## EOG090X07N7 – GATOR complex protein SEC13, Daphnia magna [A0A162DGD4]

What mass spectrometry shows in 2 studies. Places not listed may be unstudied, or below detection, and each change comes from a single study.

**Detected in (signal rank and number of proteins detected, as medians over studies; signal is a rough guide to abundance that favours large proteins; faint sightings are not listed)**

• whole body — no. 690 of 4400 (1 study)
• gut — no. 760 of 5000 (1 study)
• whole organism — no. 1000 of 2300 (1 study)